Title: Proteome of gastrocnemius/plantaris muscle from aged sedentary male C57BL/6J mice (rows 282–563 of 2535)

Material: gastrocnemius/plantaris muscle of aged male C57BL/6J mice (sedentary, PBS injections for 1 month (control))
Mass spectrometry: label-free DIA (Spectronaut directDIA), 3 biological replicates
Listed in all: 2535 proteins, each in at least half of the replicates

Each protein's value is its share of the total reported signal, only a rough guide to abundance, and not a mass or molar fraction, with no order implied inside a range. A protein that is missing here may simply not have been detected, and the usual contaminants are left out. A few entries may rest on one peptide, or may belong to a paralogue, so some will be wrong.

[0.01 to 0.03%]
Aamdc
Acads
Acat1
Aco1
Acot2
Acp1
Adipoq
Adsl
Ahcy
Aldh2
Anxa11
Anxa4
Anxa5
Anxa7
Apoa1
Apoo
Arhgdia
Aspn
Atp5f1d
Atp5me
Bcat2
Cacnb1
Calr
Camk2a
Cap2
Capn1
Cbr1
Cdk18
Chchd3
Cltc
Cmbl
Cox7a1
Cpa3
Cpt2
Crat
Crip1
Ctsd
Decr1
Dhdh
Dhrs4
Dmd
Dpt
Dysf
Eci1
Eif5a
Eml1
Esd
Etfdh
Fitm1
Fkbp3
Fundc2
Fxyd1
Gart
Gbe1
Gdi2
Gpd2
Grhpr
Gsn
Gsta3
Gsto1
H1-0
H1-2
Hk2
Hnrnpa2b1
Hp
Hsd17b10
Hsp90b1
Hspa5
Hspb2
Hspb6
Hspg2
Ighg1
iRT_Peptides_Fusion
Itgb1
Jph1
Lamc1
Lum
Lypla1
Macroh2a1
Map4
Me1
Mgst3
Mt-Cyb
Mtco1
Myom3
Myoz2
Naca
Ndufa10
Ndufa11
Ndufa12
Ndufa13
Ndufa6
Ndufb3
Ndufb4
Ndufb5
Ndufb6
Ndufb7
Ndufs2
Ndufs4
Ndufv2
Nid1
Npepps
Oat
Obscn
Ogn
P4hb
Pacsin3
Pbxip1
Pdhx
Pdia3
Phb2
Phka1
Ppp2ca
Ppp3ca
Prdx5
Prkacb
Prr33
Prxl2b
Psma7
Psmb6
Psmd12
Psme4
Rpl13
Rpl22
Rpl27a
Rpl35
Rpl7
Rpl8
Rps13
Rps14
Rps15a
Rps16
Rps18
Rps2
Rps25
Rps3
Rps3a
Rps6
Rps9
Sbk2
Sdr39u1
Serpina1a
Serpinb6
Sgca
Sh3bgr
Slc25a20
Speg
Stac3
Suclg1
Synm
Synpo2l
Tecr
Tmod1
Tnnc2
Tnni1
Txn
Uba1
Ube2n
Usp7
Vapa
Vcl
Wdr1
Ybx3
Ywhaz

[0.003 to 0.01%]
Acad8
Acot13
Adh5
Aifm1
Aldh4a1
Ank1
Arl6ip5
Atp1b1
Atp5mj
Auh
Bag3
Bsg
Cacna1s
Calu
Camk2b
Carnmt1
Casq2
Cav1
Cdh13
Ces1d
Cisd1
Cmya5
Cndp2
Col6a2
Ddb1
Ddx39b
Dhrs7c
Dnm1l
Echs1
Fga
Fhl3
Fis1
Flna
Fth1
Ftl1
Gmpr
Gpd1l
Hibadh
Hsd17b8
Hspb7
Hspb8
Impa1
Kera
Lamb2
Lmcd1
Mapre3
Mgst1
Moxd2
Mthfd1
Mtnd4
Myh11
Myl12b
Nampt
Naxe
Ndufa3
Ndufa5
Ndufa7
Ndufb1
Ndufb8
Ndufc2
Ndufs5
Ndufs8
Nefl
Nt5c1a
Ola1
Oxct1
Pc
Pcca
Pccb
Pdia6
Pdk2
Pdk4
Pdpr
Pfn1
Pgm5
Phpt1
Ppp1r3a
Ppp2r1a
Psma3
Psma4
Rab10
Rab11b
Ran
Rap1a
Rpl11
Rpl12
Rpl14
Rpl18
Rpl19
Rpl26
Rpl38
Rps19
Rps26
Rps28
Sar1b
Scrn3
Sdhd
Serpina1b
Serpina1d
Serpina3k
Serpina3n
Smtnl2
Spr
Sspn
Stip1
Syngr2
Sypl1
Tln1
Tmco1
Tpm3
Tpt1
Ttr
Txnrd1
Ube2d3
Ube2m
Uqcrh
Usp14
Usp5